Title: clik-1, CaLponIn-liKe proteins, Caenorhabditis elegans

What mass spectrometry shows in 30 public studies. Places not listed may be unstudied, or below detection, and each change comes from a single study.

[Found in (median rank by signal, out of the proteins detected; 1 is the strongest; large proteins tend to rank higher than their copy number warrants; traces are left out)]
* whole animal; #72 of 4700 (4 studies, 38 to 300)
* L4 larva; #64 of 1700 (1 study)
* whole organism; #110 of 3800 (7 studies, 25 to 240)
* whole body; #200 of 4700 (7 studies, 18 to 700)
* young adult; #160 of 3000 (4 studies, 29 to 750)
* dauer larva; #230 of 3100 (1 study)
* adult worm; #220 of 2100 (1 study)
* whole worm; #190 of 1400 (1 study)
* larva; #630 of 3300 (1 study)
* gonad; #640 of 2500 (1 study)

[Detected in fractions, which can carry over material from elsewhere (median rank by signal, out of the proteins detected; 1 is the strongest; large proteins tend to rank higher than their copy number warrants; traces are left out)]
* larva, soluble fraction; #25 of 790 (1 study)
* whole animal, polysomes; #110 of 2900 (1 study)
* whole animal, insoluble fraction; #370 of 3900 (1 study)
* whole-animal lysate, soluble fraction; #900 of 4000 (1 study)

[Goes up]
* UV-B (60 mJ/cm2, 6 h) vs mock treatment [whole L1 larvae of Caenorhabditis elegans (wild type N2)]: 1.6-fold (n=5)
* UV-B (60 mJ/cm2, 6 h) vs mock treatment [whole L1 larvae of Caenorhabditis elegans lin-52(n771) mutants]: 1.5-fold (n=5)
* added Sip1 vs no added chaperone [soluble fraction of lysate from non-synchronized hsp-17 deletion Caenorhabditis elegans heated at 37 °C]: 1.5-fold (n=4)
* day 5 vs day 1 of adulthood, wild type [whole adult C. elegans worms]: 1.5-fold (n=4)
* daf-2(e1370) vs wild type, both at day 15 of adulthood [whole adult C. elegans worms]: 1.7-fold (n=4)

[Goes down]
* L3 larvae (exiting dauer) vs dauer larvae [whole daf-2(e1370) mutant Caenorhabditis elegans larvae]: 4.1-fold (n=3)
* day 6 vs day 0, wild type [insoluble protein aggregates from Caenorhabditis elegans]: 2.7-fold (n=3)
* day 15 vs day 1 of adulthood, wild type [whole adult C. elegans worms]: 1.5-fold (n=4)

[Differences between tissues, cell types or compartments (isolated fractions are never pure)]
* gonad vs intestine, single-worm tissue [Caenorhabditis elegans]: quantified only in gonad, 1 worm (n=6)

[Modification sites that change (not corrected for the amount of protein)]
* K56 ubiquitination (diGly remnant on lysine) (Q23050): rpn-6 RNAi vs empty-vector RNAi [whole day-5 adult Caenorhabditis elegans worms]: 1.8-fold lower (n=3)